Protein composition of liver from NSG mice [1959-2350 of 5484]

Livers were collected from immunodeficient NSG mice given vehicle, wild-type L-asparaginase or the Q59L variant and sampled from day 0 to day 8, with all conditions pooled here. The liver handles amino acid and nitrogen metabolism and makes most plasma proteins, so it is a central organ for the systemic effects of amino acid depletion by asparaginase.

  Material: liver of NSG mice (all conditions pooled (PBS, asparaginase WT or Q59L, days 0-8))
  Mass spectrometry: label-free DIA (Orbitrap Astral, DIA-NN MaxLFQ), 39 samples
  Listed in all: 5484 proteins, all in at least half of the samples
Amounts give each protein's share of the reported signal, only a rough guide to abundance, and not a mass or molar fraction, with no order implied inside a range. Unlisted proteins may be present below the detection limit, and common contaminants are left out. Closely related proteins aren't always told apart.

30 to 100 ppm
{"gene": "Abcb11", "protein": "Bile salt export pump"}
{"gene": "Abcb7", "protein": "Iron-sulfur clusters transporter ABCB7, mitochondrial"}
{"gene": "Abcf2", "protein": "ATP-binding cassette sub-family F member 2"}
{"gene": "Abcf3", "protein": "ATP-binding cassette sub-family F member 3"}
{"gene": "Acacb", "protein": "Acetyl-CoA carboxylase 2"}
{"gene": "Acot7", "protein": "Cytosolic acyl coenzyme A thioester hydrolase"}
{"gene": "Acsf3", "protein": "Malonate--CoA ligase ACSF3, mitochondrial"}
{"gene": "Acsl3", "protein": "Fatty acid CoA ligase Acsl3"}
{"gene": "Acsl4", "protein": "Long-chain-fatty-acid--CoA ligase 4"}
{"gene": "Acyp1", "protein": "Acylphosphatase-1"}
{"gene": "Acyp2", "protein": "Acylphosphatase-2"}
{"gene": "Add1", "protein": "Alpha-adducin"}
{"gene": "Ado", "protein": "2-aminoethanethiol dioxygenase"}
{"gene": "Agpat3", "protein": "1-acyl-sn-glycerol-3-phosphate acyltransferase gamma"}
{"gene": "Aimp2", "protein": "Aminoacyl tRNA synthase complex-interacting multifunctional protein 2"}
{"gene": "Akap8", "protein": "A-kinase anchor protein 8"}
{"gene": "Akr1c12", "protein": "Aldo-keto reductase a"}
{"gene": "Akr1e2", "protein": "1,5-anhydro-D-fructose reductase"}
{"gene": "Ambp", "protein": "Protein AMBP"}
{"gene": "Ank1", "protein": "Ankyrin-1"}
{"gene": "Ankrd17", "protein": "Ankyrin repeat domain-containing protein 17"}
{"gene": "Anxa1", "protein": "Annexin A1"}
{"gene": "Ap3m1", "protein": "AP-3 complex subunit mu-1"}
{"gene": "Ap3s1", "protein": "AP-3 complex subunit sigma-1"}
{"gene": "Apip", "protein": "Methylthioribulose-1-phosphate dehydratase"}
{"gene": "Appl1", "protein": "DCC-interacting protein 13-alpha"}
{"gene": "Arfgef2", "protein": "Brefeldin A-inhibited guanine nucleotide-exchange protein 2"}
{"gene": "Arg2", "protein": "Arginase-2, mitochondrial"}
{"gene": "Arhgap17", "protein": "Rho GTPase-activating protein 17"}
{"gene": "Arhgef1", "protein": "Rho guanine nucleotide exchange factor 1"}
{"gene": "Arpc1a", "protein": "Actin-related protein 2/3 complex subunit 1A"}
{"gene": "Aspa", "protein": "Aspartoacylase"}
{"gene": "Atxn2", "protein": "Ataxin-2"}
{"gene": "Atxn2l", "protein": "Ataxin-2-like protein"}
{"gene": "Bacc1", "protein": "BPTF-associated chromatin complex component 1"}
{"gene": "Bag5", "protein": "BAG family molecular chaperone regulator 5"}
{"gene": "Bag6", "protein": "Large proline-rich protein BAG6"}
{"gene": "Bcl2l13", "protein": "Bcl-2-like protein 13"}
{"gene": "Bcs1l", "protein": "Mitochondrial chaperone BCS1"}
{"gene": "Bdh2", "protein": "Dehydrogenase/reductase SDR family member 6"}
{"gene": "Bloc1s4", "protein": "Biogenesis of lysosome-related organelles complex 1 subunit 4"}
{"gene": "Bub1b", "protein": "Mitotic checkpoint serine/threonine-protein kinase BUB1 beta"}
{"gene": "C2cd2", "protein": "C2 domain-containing protein 2"}
{"gene": "C2cd5", "protein": "C2 domain-containing protein 5"}
{"gene": "C4bpa", "protein": "C4b-binding protein"}
{"gene": "C8a", "protein": "Complement component C8 alpha chain"}
{"gene": "C8g", "protein": "Complement component C8 gamma chain"}
{"gene": "Cacybp", "protein": "Calcyclin-binding protein"}
{"gene": "Camk1", "protein": "Calcium/calmodulin-dependent protein kinase type 1"}
{"gene": "Capns1", "protein": "Calpain small subunit 1"}
{"gene": "Casp7", "protein": "Caspase-7"}
{"gene": "Cavin1", "protein": "Caveolae-associated protein 1"}
{"gene": "Ccar2", "protein": "Cell cycle and apoptosis regulator protein 2"}
{"gene": "Ccdc22", "protein": "Coiled-coil domain-containing protein 22"}
{"gene": "Ccdc91", "protein": "Coiled-coil domain-containing protein 91"}
{"gene": "Ccdc93", "protein": "Coiled-coil domain-containing protein 93"}
{"gene": "Cdc42bpa", "protein": "Serine/threonine-protein kinase MRCK alpha"}
{"gene": "Cdc42ep4", "protein": "Cdc42 effector protein 4"}
{"gene": "Cdipt", "protein": "CDP-diacylglycerol--inositol 3-phosphatidyltransferase"}
{"gene": "Cds2", "protein": "Phosphatidate cytidylyltransferase 2"}
{"gene": "Cenpv", "protein": "Centromere protein V"}
{"gene": "Cherp", "protein": "Calcium homeostasis endoplasmic reticulum protein"}
{"gene": "Chordc1", "protein": "Cysteine and histidine-rich domain-containing protein 1"}
{"gene": "Chp1", "protein": "Calcineurin B homologous protein 1"}
{"gene": "Cmpk2", "protein": "UMP-CMP kinase 2, mitochondrial"}
{"gene": "Cnot3", "protein": "CCR4-NOT transcription complex subunit 3"}
{"gene": "Cntn6", "protein": "Contactin-6"}
{"gene": "Col14a1", "protein": "Collagen alpha-1(XIV) chain"}
{"gene": "Col6a3", "protein": "Collagen alpha-3(VI) chain"}
{"gene": "Col6a5", "protein": "Collagen alpha-5(VI) chain"}
{"gene": "Colgalt1", "protein": "Procollagen galactosyltransferase 1"}
{"gene": "Commd3", "protein": "COMM domain-containing protein 3"}
{"gene": "Cops5", "protein": "COP9 signalosome complex subunit 5"}
{"gene": "Cops6", "protein": "COP9 signalosome complex subunit 6"}
{"gene": "Coq6", "protein": "Ubiquinone biosynthesis monooxygenase COQ6, mitochondrial"}
{"gene": "Coq7", "protein": "NADPH-dependent 3-demethoxyubiquinone 3-hydroxylase, mitochondrial"}
{"gene": "Cpn2", "protein": "Carboxypeptidase N subunit 2"}
{"gene": "Cpne1", "protein": "Copine-1"}
{"gene": "Cpsf1", "protein": "Cleavage and polyadenylation specificity factor subunit 1"}
{"gene": "Crat", "protein": "Carnitine O-acetyltransferase"}
{"gene": "Creld2", "protein": "Protein disulfide isomerase Creld2"}
{"gene": "Cse1l", "protein": "Exportin-2"}
{"gene": "Csnk2b", "protein": "Casein kinase II subunit beta"}
{"gene": "Ctsa", "protein": "Lysosomal protective protein"}
{"gene": "Ctsh", "protein": "Pro-cathepsin H"}
{"gene": "Cul3", "protein": "Cullin-3"}
{"gene": "Cutc", "protein": "Copper homeostasis protein cutC homolog"}
{"gene": "Cyb5b", "protein": "Cytochrome b5 type B"}
{"gene": "Cygb", "protein": "Cytoglobin"}
{"gene": "Cyp3a25", "protein": "Cytochrome P450 3A25"}
{"gene": "Cyp3a44", "protein": "Cytochrome P450 3A"}
{"gene": "Cyp4f14", "protein": "Leukotriene-B4 omega-hydroxylase 3"}
{"gene": "Cyp51a1", "protein": "Lanosterol 14-alpha demethylase"}
{"gene": "Dag1", "protein": "Dystroglycan 1"}
{"gene": "Dctn1", "protein": "Dynactin subunit 1"}
{"gene": "Ddhd2", "protein": "Triacylglycerol hydrolase DDHD2"}
{"gene": "Dennd10", "protein": "DENN domain-containing protein 10"}
{"gene": "Dennd1a", "protein": "DENN domain-containing protein 1A"}
{"gene": "Deptor", "protein": "DEP domain-containing mTOR-interacting protein"}
{"gene": "Dhrs7", "protein": "Dehydrogenase/reductase SDR family member 7"}
{"gene": "Dkc1", "protein": "H/ACA ribonucleoprotein complex subunit DKC1"}
{"gene": "Dnajb1", "protein": "DnaJ homolog subfamily B member 1"}
{"gene": "Dnajc1", "protein": "DnaJ homolog subfamily C member 1"}
{"gene": "Dop1b", "protein": "Protein DOP1B"}
{"gene": "Dpm1", "protein": "Dolichol-phosphate mannosyltransferase subunit 1"}
{"gene": "Dpy30", "protein": "Protein dpy-30 homolog"}
{"gene": "Dsp", "protein": "Desmoplakin"}
{"gene": "Dtd2", "protein": "D-aminoacyl-tRNA deacylase 2"}
{"gene": "Ecsit", "protein": "Evolutionarily conserved signaling intermediate in Toll pathway, mitochondrial"}
{"gene": "Ehd4", "protein": "EH domain-containing protein 4"}
{"gene": "Eif2b3", "protein": "Translation initiation factor eIF2B subunit gamma"}
{"gene": "Eif2b5", "protein": "Translation initiation factor eIF2B subunit epsilon"}
{"gene": "Eif3m", "protein": "Eukaryotic translation initiation factor 3 subunit M"}
{"gene": "Eif4g3", "protein": "Eukaryotic translation initiation factor 4 gamma 3"}
{"gene": "Elac2", "protein": "Zinc phosphodiesterase ELAC protein 2"}
{"gene": "Emc1", "protein": "ER membrane protein complex subunit 1"}
{"gene": "Emilin1", "protein": "EMILIN-1"}
{"gene": "Eml2", "protein": "Echinoderm microtubule-associated protein-like 2"}
{"gene": "Eml4", "protein": "Echinoderm microtubule-associated protein-like 4"}
{"gene": "Enoph1", "protein": "Enolase-phosphatase E1"}
{"gene": "Ero1a", "protein": "ERO1-like protein alpha"}
{"gene": "F11r", "protein": "Junctional adhesion molecule A"}
{"gene": "F12", "protein": "Coagulation factor XII"}
{"gene": "Fads2", "protein": "Acyl-CoA 6-desaturase"}
{"gene": "Fads6", "protein": "Fatty acid desaturase 6"}
{"gene": "Fahd2a", "protein": "Oxaloacetate tautomerase Fahd2a, mitochondrial"}
{"gene": "Fam98b", "protein": "Protein FAM98B"}
{"gene": "Fat1", "protein": "FAT atypical cadherin 1"}
{"gene": "Fcgrt", "protein": "IgG receptor FcRn large subunit p51"}
{"gene": "Fcho2", "protein": "F-BAR domain only protein 2"}
{"gene": "Fermt2", "protein": "Fermitin family homolog 2"}
{"gene": "Fggy", "protein": "FGGY carbohydrate kinase domain-containing protein"}
{"gene": "Fkbp15", "protein": "FK506-binding protein 15"}
{"gene": "Flii", "protein": "Protein flightless-1 homolog"}
{"gene": "Fth1", "protein": "Ferritin heavy chain"}
{"gene": "Fxn", "protein": "Frataxin, mitochondrial"}
{"gene": "Gak", "protein": "Cyclin-G-associated kinase"}
{"gene": "Gart", "protein": "Trifunctional purine biosynthetic protein adenosine-3"}
{"gene": "Gas2", "protein": "Growth arrest-specific protein 2"}
{"gene": "Gga1", "protein": "ADP-ribosylation factor-binding protein GGA1"}
{"gene": "Gigyf2", "protein": "GRB10-interacting GYF protein 2"}
{"gene": "Glmp", "protein": "Glycosylated lysosomal membrane protein"}
{"gene": "Glyr1", "protein": "Cytokine-like nuclear factor N-PAC"}
{"gene": "Gmfb", "protein": "Glia maturation factor beta"}
{"gene": "Gmppa", "protein": "Mannose-1-phosphate guanylyltransferase regulatory subunit alpha"}
{"gene": "Gna11", "protein": "Guanine nucleotide-binding protein subunit alpha-11"}
{"gene": "Gnai2", "protein": "Guanine nucleotide-binding protein G(i) subunit alpha-2"}
{"gene": "Gnpda2", "protein": "Glucosamine-6-phosphate deaminase 2"}
{"gene": "Gtf2i", "protein": "General transcription factor II-I"}
{"gene": "Hacd2", "protein": "Very-long-chain (3R)-3-hydroxyacyl-CoA dehydratase 2"}
{"gene": "Hars2", "protein": "Histidine--tRNA ligase, mitochondrial"}
{"gene": "Hbs1l", "protein": "HBS1-like protein"}
{"gene": "Hcfc1", "protein": "Host cell factor 1"}
{"gene": "Hdac6", "protein": "Protein deacetylase HDAC6"}
{"gene": "Hexb", "protein": "Beta-hexosaminidase subunit beta"}
{"gene": "Hgs", "protein": "Hepatocyte growth factor-regulated tyrosine kinase substrate"}
{"gene": "Hivep2", "protein": "Transcription factor HIVEP2"}
{"gene": "Hmgb3", "protein": "High mobility group protein B3"}
{"gene": "Hmox1", "protein": "Heme oxygenase 1"}
{"gene": "Hmox2", "protein": "Heme oxygenase 2"}
{"gene": "Hnf4a", "protein": "Hepatocyte nuclear factor 4-alpha"}
{"gene": "Hook3", "protein": "Protein Hook homolog 3"}
{"gene": "Hs1bp3", "protein": "HCLS1-binding protein 3"}
{"gene": "Hscb", "protein": "Iron-sulfur cluster co-chaperone protein HscB"}
{"gene": "Huwe1", "protein": "E3 ubiquitin-protein ligase HUWE1"}
{"gene": "Hykk", "protein": "Hydroxylysine kinase"}
{"gene": "Igfbp7", "protein": "Insulin-like growth factor-binding protein 7"}
{"gene": "Ikbkg", "protein": "NF-kappa-B essential modulator"}
{"gene": "Ilf3", "protein": "Interleukin enhancer-binding factor 3"}
{"gene": "Inhca", "protein": "Inhibitor of carbonic anhydrase"}
{"gene": "Ipo5", "protein": "Importin-5"}
{"gene": "Irgq", "protein": "Immunity-related GTPase family Q protein"}
{"gene": "Isy1", "protein": "Pre-mRNA-splicing factor ISY1 homolog"}
{"gene": "Itga5", "protein": "Integrin alpha-5"}
{"gene": "Jup", "protein": "Junction plakoglobin"}
{"gene": "Ktn1", "protein": "Kinectin"}
{"gene": "Lad1", "protein": "Ladinin-1"}
{"gene": "Lamtor1", "protein": "Ragulator complex protein LAMTOR1"}
{"gene": "Lcat", "protein": "Phosphatidylcholine-sterol acyltransferase"}
{"gene": "Ldlr", "protein": "Low-density lipoprotein receptor"}
{"gene": "Lemd3", "protein": "Inner nuclear membrane protein Man1"}
{"gene": "Letm1", "protein": "Mitochondrial proton/calcium exchanger protein"}
{"gene": "Lias", "protein": "Lipoyl synthase, mitochondrial"}
{"gene": "Lmf1", "protein": "Lipase maturation factor 1"}
{"gene": "Lmo7", "protein": "LIM domain only 7"}
{"gene": "Lrrc47", "protein": "Leucine-rich repeat-containing protein 47"}
{"gene": "Lsr", "protein": "Lipolysis-stimulated lipoprotein receptor"}
{"gene": "Lss", "protein": "Lanosterol synthase"}
{"gene": "Luc7l2", "protein": "Putative RNA-binding protein Luc7-like 2"}
{"gene": "M6pr", "protein": "Cation-dependent mannose-6-phosphate receptor"}
{"gene": "Man2b2", "protein": "Epididymis-specific alpha-mannosidase"}
{"gene": "Map7", "protein": "Ensconsin"}
{"gene": "Mapk1", "protein": "Mitogen-activated protein kinase 1"}
{"gene": "Metap1", "protein": "Methionine aminopeptidase 1"}
{"gene": "Mfap1a/Mfap1b", "protein": "Microfibrillar-associated protein 1A"}
{"gene": "Mlec", "protein": "Malectin"}
{"gene": "Mmab", "protein": "Corrinoid adenosyltransferase MMAB"}
{"gene": "Mocs2", "protein": "Molybdopterin synthase catalytic subunit"}
{"gene": "Mpdu1", "protein": "Mannose-P-dolichol utilization defect 1 protein"}
{"gene": "Mpi", "protein": "Mannose-6-phosphate isomerase"}
{"gene": "Mprip", "protein": "Myosin phosphatase Rho-interacting protein"}
{"gene": "Mrc1", "protein": "Macrophage mannose receptor 1"}
{"gene": "Mrpl1", "protein": "Large ribosomal subunit protein uL1m"}
{"gene": "Mrpl13", "protein": "Large ribosomal subunit protein uL13m"}
{"gene": "Mrpl18", "protein": "Large ribosomal subunit protein uL18m"}
{"gene": "Mrpl22", "protein": "Large ribosomal subunit protein uL22m"}
{"gene": "Mrpl28", "protein": "Large ribosomal subunit protein bL28m"}
{"gene": "Mrpl38", "protein": "Large ribosomal subunit protein mL38"}
{"gene": "Mrpl39", "protein": "Large ribosomal subunit protein mL39"}
{"gene": "Mrpl4", "protein": "Large ribosomal subunit protein uL4m"}
{"gene": "Mrpl44", "protein": "Large ribosomal subunit protein mL44"}
{"gene": "Mrpl49", "protein": "Large ribosomal subunit protein mL49"}
{"gene": "Mrpl58", "protein": "Large ribosomal subunit protein mL62"}
{"gene": "Mrps17", "protein": "Small ribosomal subunit protein uS17m"}
{"gene": "Mrps2", "protein": "Small ribosomal subunit protein uS2m"}
{"gene": "Mrps24", "protein": "Small ribosomal subunit protein uS3m"}
{"gene": "Mrps26", "protein": "Small ribosomal subunit protein mS26"}
{"gene": "Mrtfb", "protein": "Myocardin-related transcription factor B"}
{"gene": "Mtfp1", "protein": "Mitochondrial fission process protein 1"}
{"gene": "Mtmr1", "protein": "Phosphatidylinositol-3-phosphate phosphatase MTMR1"}
{"gene": "Mvk", "protein": "Mevalonate kinase"}
{"gene": "Myo6", "protein": "Unconventional myosin-VI"}
{"gene": "Naa50", "protein": "N-alpha-acetyltransferase 50"}
{"gene": "Nasp", "protein": "Nuclear autoantigenic sperm protein"}
{"gene": "Nck1", "protein": "SH2/SH3 adapter protein Nck1"}
{"gene": "Ndufaf3", "protein": "NADH dehydrogenase [ubiquinone] 1 alpha subcomplex assembly factor 3"}
{"gene": "Ndufaf4", "protein": "NADH dehydrogenase [ubiquinone] 1 alpha subcomplex assembly factor 4"}
{"gene": "Neb", "protein": "Nebulin"}
{"gene": "Nenf", "protein": "Neudesin"}
{"gene": "Nhlrc2", "protein": "NHL repeat-containing protein 2"}
{"gene": "Nipsnap2", "protein": "Protein NipSnap homolog 2"}
{"gene": "Npl", "protein": "N-acetylneuraminate lyase"}
{"gene": "Nsun2", "protein": "RNA cytosine C(5)-methyltransferase NSUN2"}
{"gene": "Nt5c3a", "protein": "Cytosolic 5'-nucleotidase 3A"}
{"gene": "Nubpl", "protein": "Iron-sulfur cluster transfer protein NUBPL"}
{"gene": "Nudt21", "protein": "Cleavage and polyadenylation specificity factor subunit 5"}
{"gene": "Osbp", "protein": "Oxysterol-binding protein 1"}
{"gene": "Oxld1", "protein": "Oxidoreductase-like domain-containing protein 1"}
{"gene": "Pakap", "protein": "PALM2-AKAP2 fusion protein"}
{"gene": "Pcbd2", "protein": "Pterin-4-alpha-carbinolamine dehydratase 2"}
{"gene": "Pcyox1", "protein": "Prenylcysteine oxidase 1"}
{"gene": "Pdk1", "protein": "[Pyruvate dehydrogenase (acetyl-transferring)] kinase isozyme 1, mitochondrial"}
{"gene": "Pdxdc1", "protein": "Pyridoxal-dependent decarboxylase domain-containing protein 1"}
{"gene": "Pecam1", "protein": "Platelet endothelial cell adhesion molecule"}
{"gene": "Pef1", "protein": "Peflin"}
{"gene": "Pfkl", "protein": "ATP-dependent 6-phosphofructokinase, liver type"}
{"gene": "Pgk2", "protein": "Phosphoglycerate kinase 2"}
{"gene": "Pgm2", "protein": "Phosphopentomutase"}
{"gene": "Phldb2", "protein": "Pleckstrin homology-like domain family B member 2"}
{"gene": "Pik3cb", "protein": "Phosphatidylinositol 4,5-bisphosphate 3-kinase catalytic subunit beta isoform"}
{"gene": "Pin1", "protein": "Peptidyl-prolyl cis-trans isomerase NIMA-interacting 1"}
{"gene": "Pin4", "protein": "Peptidyl-prolyl cis-trans isomerase NIMA-interacting 4"}
{"gene": "Pip4k2a", "protein": "Phosphatidylinositol 5-phosphate 4-kinase type-2 alpha"}
{"gene": "Pitpnc1", "protein": "Cytoplasmic phosphatidylinositol transfer protein 1"}
{"gene": "Pitrm1", "protein": "Presequence protease, mitochondrial"}
{"gene": "Pnpla8", "protein": "Calcium-independent phospholipase A2-gamma"}
{"gene": "Polr1e", "protein": "DNA-directed RNA polymerase I subunit RPA49"}
{"gene": "Pon2", "protein": "Serum paraoxonase/arylesterase 2"}
{"gene": "Ppm1k", "protein": "Protein phosphatase Mn(2+)-dependent 1K"}
{"gene": "Ppp2r2a", "protein": "Serine/threonine-protein phosphatase 2A 55 kDa regulatory subunit B alpha isoform"}
{"gene": "Ppp3ca", "protein": "Protein phosphatase 3 catalytic subunit alpha"}
{"gene": "Ppp6r1", "protein": "Serine/threonine-protein phosphatase 6 regulatory subunit 1"}
{"gene": "Prkaa2", "protein": "5'-AMP-activated protein kinase catalytic subunit alpha-2"}
{"gene": "Prkag1", "protein": "5'-AMP-activated protein kinase subunit gamma-1"}
{"gene": "Prpf6", "protein": "Pre-mRNA-processing factor 6"}
{"gene": "Prrc2c", "protein": "Protein PRRC2C"}
{"gene": "Psme2", "protein": "Proteasome activator complex subunit 2"}
{"gene": "Psme4", "protein": "Proteasome activator complex subunit 4"}
{"gene": "Psmg3", "protein": "Proteasome assembly chaperone 3"}
{"gene": "Pspc1", "protein": "Paraspeckle component 1"}
{"gene": "Ptbp3", "protein": "Polypyrimidine tract-binding protein 3"}
{"gene": "Ptges3", "protein": "Prostaglandin E synthase 3"}
{"gene": "Ptpn11", "protein": "Tyrosine-protein phosphatase non-receptor type 11"}
{"gene": "Ptrh2", "protein": "Peptidyl-tRNA hydrolase 2, mitochondrial"}
{"gene": "Pyroxd2", "protein": "Pyridine nucleotide-disulfide oxidoreductase domain-containing protein 2"}
{"gene": "Q9CYS6", "protein": "Uncharacterized protein C2orf72 homolog"}
{"gene": "QNG1", "protein": "Queuosine 5'-phosphate N-glycosylase/hydrolase"}
{"gene": "Rab3gap1", "protein": "Rab3 GTPase-activating protein catalytic subunit"}
{"gene": "Rabep1", "protein": "Rab GTPase-binding effector protein 1"}
{"gene": "Rai14", "protein": "Ankycorbin"}
{"gene": "Raly", "protein": "RNA-binding protein Raly"}
{"gene": "Raph1", "protein": "Ras association (RalGDS/AF-6) and pleckstrin homology domains 1"}
{"gene": "Rbm12", "protein": "RNA-binding protein 12"}
{"gene": "Rbm47", "protein": "RNA-binding protein 47"}
{"gene": "Rcn3", "protein": "Reticulocalbin-3"}
{"gene": "Rdh16f2", "protein": "Cis-retinol/3alpha hydroxysterol short-chain dehydrogenase-like protein"}
{"gene": "Rdh9", "protein": "Cis-retinol/androgen dehydrogenase type 3"}
{"gene": "Rnf214", "protein": "RING finger protein 214"}
{"gene": "Rnmt", "protein": "mRNA cap guanine-N(7) methyltransferase"}
{"gene": "Rps17", "protein": "Small ribosomal subunit protein eS17"}
{"gene": "Rps24", "protein": "Small ribosomal subunit protein eS24"}
{"gene": "Rps27", "protein": "Small ribosomal subunit protein eS27"}
{"gene": "Rtn4ip1", "protein": "NAD(P)H oxidoreductase RTN4IP1, mitochondrial"}
{"gene": "Rufy1", "protein": "RUN and FYVE domain-containing protein 1"}
{"gene": "Samhd1", "protein": "Deoxynucleoside triphosphate triphosphohydrolase SAMHD1"}
{"gene": "Sart1", "protein": "U4/U6.U5 tri-snRNP-associated protein 1"}
{"gene": "Scarb1", "protein": "Scavenger receptor class B member 1"}
{"gene": "Sdf4", "protein": "45 kDa calcium-binding protein"}
{"gene": "Sdhaf4", "protein": "Succinate dehydrogenase assembly factor 4, mitochondrial"}
{"gene": "Sec24d", "protein": "SEC24 homolog D, COPII coat complex component"}
{"gene": "Sec61g", "protein": "Protein transport protein Sec61 subunit gamma"}
{"gene": "Serpina3n", "protein": "Serine protease inhibitor A3N"}
{"gene": "Serpinf1", "protein": "Pigment epithelium-derived factor"}
{"gene": "Serpinh1", "protein": "Serpin H1"}
{"gene": "Setd3", "protein": "Actin-histidine N-methyltransferase"}
{"gene": "Sf3a2", "protein": "Splicing factor 3A subunit 2"}
{"gene": "Sh3glb1", "protein": "Endophilin-B1"}
{"gene": "Sin3a", "protein": "Paired amphipathic helix protein Sin3a"}
{"gene": "Sirt2", "protein": "NAD-dependent protein deacetylase sirtuin-2"}
{"gene": "Sirt3", "protein": "NAD-dependent protein deacetylase sirtuin-3"}
{"gene": "Sirt5", "protein": "NAD-dependent protein deacylase sirtuin-5, mitochondrial"}
{"gene": "Slc12a2", "protein": "Solute carrier family 12 member 2"}
{"gene": "Slc37a4", "protein": "Solute carrier family 37 (Glucose-6-phosphate transporter), member 4"}
{"gene": "Slc38a4", "protein": "Sodium-coupled neutral amino acid transporter 4"}
{"gene": "Slc39a11", "protein": "Zinc transporter ZIP11"}
{"gene": "Slco1b2", "protein": "Solute carrier organic anion transporter family member 1B2"}
{"gene": "Slk", "protein": "STE20-like serine/threonine-protein kinase"}
{"gene": "Smarcd2", "protein": "SWI/SNF-related matrix-associated actin-dependent regulator of chromatin subfamily D member 2"}
{"gene": "Snap47", "protein": "Synaptosomal-associated protein 47"}
{"gene": "Snapin", "protein": "SNARE-associated protein Snapin"}
{"gene": "Snrpa", "protein": "U1 small nuclear ribonucleoprotein A"}
{"gene": "Snrpb2", "protein": "U2 small nuclear ribonucleoprotein B''"}
{"gene": "Snx1", "protein": "Sorting nexin-1"}
{"gene": "Snx18", "protein": "Sorting nexin-18"}
{"gene": "Snx4", "protein": "Sorting nexin-4"}
{"gene": "Snx7", "protein": "Sorting nexin-7"}
{"gene": "Sorbs3", "protein": "Vinexin"}
{"gene": "Sp100", "protein": "Nuclear autoantigen Sp-100"}
{"gene": "Spag9", "protein": "C-Jun-amino-terminal kinase-interacting protein 4"}
{"gene": "Spcs1", "protein": "Signal peptidase complex subunit 1"}
{"gene": "Srp14", "protein": "Signal recognition particle 14 kDa protein"}
{"gene": "Srpra", "protein": "Signal recognition particle receptor subunit alpha"}
{"gene": "Srprb", "protein": "Signal recognition particle receptor subunit beta"}
{"gene": "Srrm2", "protein": "Serine/arginine repetitive matrix protein 2"}
{"gene": "Srsf11", "protein": "Serine and arginine-rich splicing factor 11"}
{"gene": "Ssrp1", "protein": "FACT complex subunit SSRP1"}
{"gene": "Stam2", "protein": "Signal transducing adapter molecule 2"}
{"gene": "Stat3", "protein": "Signal transducer and activator of transcription 3"}
{"gene": "Stmn1", "protein": "Stathmin"}
{"gene": "Sugp1", "protein": "SURP and G-patch domain-containing protein 1"}
{"gene": "Sumo1", "protein": "Small ubiquitin-related modifier 1"}
{"gene": "Svil", "protein": "Supervillin"}
{"gene": "Syap1", "protein": "Synapse-associated protein 1"}
{"gene": "Synpo", "protein": "Synaptopodin"}
{"gene": "Tat", "protein": "Tyrosine aminotransferase"}
{"gene": "Tbcel", "protein": "Tubulin-specific chaperone cofactor E-like protein"}
{"gene": "Tbrg4", "protein": "FAST kinase domain-containing protein 4"}
{"gene": "Tcerg1", "protein": "Transcription elongation regulator 1"}
{"gene": "Tial1", "protein": "Nucleolysin TIAR"}
{"gene": "Timm10b", "protein": "Mitochondrial import inner membrane translocase subunit Tim10 B"}
{"gene": "Timm21", "protein": "Mitochondrial import inner membrane translocase subunit Tim21"}
{"gene": "Tln2", "protein": "Talin-2"}
{"gene": "Tm7sf2", "protein": "Delta(14)-sterol reductase TM7SF2"}
{"gene": "Tmed2", "protein": "Transmembrane emp24 domain-containing protein 2"}
{"gene": "Tmed4", "protein": "Transmembrane emp24 domain-containing protein 4"}
{"gene": "Tmem205", "protein": "Transmembrane protein 205"}
{"gene": "Tmem33", "protein": "Transmembrane protein 33"}
{"gene": "Tnpo1", "protein": "Transportin-1"}
{"gene": "Tnxb", "protein": "Tenascin XB"}
{"gene": "Tom1", "protein": "Target of Myb1 membrane trafficking protein"}
{"gene": "Tor1aip1", "protein": "Torsin-1A-interacting protein 1"}
{"gene": "Tor1aip2", "protein": "Torsin-1A-interacting protein 2"}
{"gene": "Tppp", "protein": "Tubulin polymerization-promoting protein"}
{"gene": "Tradd", "protein": "Tumor necrosis factor receptor type 1-associated DEATH domain protein"}
{"gene": "Trip11", "protein": "Thyroid hormone receptor interactor 11"}
{"gene": "Trnt1", "protein": "CCA tRNA nucleotidyltransferase 1, mitochondrial"}
{"gene": "Tssc4", "protein": "U5 small nuclear ribonucleoprotein TSSC4"}
{"gene": "Ttyh2", "protein": "Protein tweety homolog 2"}
{"gene": "Tubb4a", "protein": "Tubulin beta-4A chain"}
{"gene": "Tymp", "protein": "Thymidine phosphorylase"}
{"gene": "U2af1", "protein": "Splicing factor U2AF 35 kDa subunit"}
{"gene": "Uaca", "protein": "Uveal autoantigen with coiled-coil domains and ankyrin repeats"}
{"gene": "Uba2", "protein": "SUMO-activating enzyme subunit 2"}
{"gene": "Uba5", "protein": "Ubiquitin-like modifier-activating enzyme 5"}
{"gene": "Ubac1", "protein": "Ubiquitin-associated domain-containing protein 1"}
{"gene": "Ube2r2", "protein": "Ubiquitin-conjugating enzyme E2 R2"}
{"gene": "Ubqln2", "protein": "Ubiquilin-2"}
{"gene": "Ubxn7", "protein": "UBX domain-containing protein 7"}
{"gene": "Uchl5", "protein": "Ubiquitin carboxyl-terminal hydrolase isozyme L5"}
{"gene": "Usp47", "protein": "Ubiquitin carboxyl-terminal hydrolase 47"}
{"gene": "Usp7", "protein": "Ubiquitin carboxyl-terminal hydrolase 7"}
{"gene": "Utrn", "protein": "Utrophin"}
{"gene": "Vps29", "protein": "Vacuolar protein sorting-associated protein 29"}
{"gene": "Wbp11", "protein": "WW domain-binding protein 11"}
{"gene": "Wdr36", "protein": "WD repeat domain 36"}
{"gene": "Wnk1", "protein": "Serine/threonine-protein kinase WNK1"}
{"gene": "Xrcc5", "protein": "X-ray repair cross-complementing protein 5"}
{"gene": "Ybx3", "protein": "Y-box-binding protein 3"}
{"gene": "Zc3hav1", "protein": "Zinc finger CCCH-type antiviral protein 1"}
{"gene": "Zcchc8", "protein": "Zinc finger CCHC domain-containing protein 8"}
{"gene": "Zfr", "protein": "Zinc finger RNA-binding protein"}
{"gene": "Zpr1", "protein": "Zinc finger protein ZPR1"}